**Gallus gallus EIF4ENIF1 (Eukaryotic translation initiation factor 4E nuclear import factor 1)**

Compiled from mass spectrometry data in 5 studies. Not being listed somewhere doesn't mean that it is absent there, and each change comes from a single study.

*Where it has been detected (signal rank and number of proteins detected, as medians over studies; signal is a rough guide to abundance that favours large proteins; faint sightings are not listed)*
  bursa of Fabricius (Gallus gallus with Reticuloendotheliosis virus) | #2000 of 5600 (1 study)
  DT40 cells | #2400 of 6100 (1 study)
  midbrain | #3000 of 5800 (1 study)
  chondrogenic micromass culture | #3300 of 5900 (1 study)

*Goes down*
  day 15 vs day 1 of chondrogenic culture — chondrogenic micromass cultures from chicken embryonic limb bud chondroprogenitor cells — quantified only in Day 1 (n=3)

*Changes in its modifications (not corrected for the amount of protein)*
  S367+T368 phosphorylation (E1BTK8): 4 h incubation at 37.8 °C vs diapause — chicken embryos (blastoderm) — 1.4-fold higher (n=3)
  S956 phosphorylation (E1BTK8): cold storage at 16 °C for 1 day vs fresh — chicken embryos (blastoderm) — 1.8-fold lower (n=3)
  S956 phosphorylation (E1BTK8): diapause (cold storage at 16 °C for about a week) vs fresh — chicken embryos (blastoderm) — 2.5-fold lower (n=3)
  S956 phosphorylation (E1BTK8): 4 h incubation at 37.8 °C vs diapause — chicken embryos (blastoderm) — 1.9-fold higher (n=3)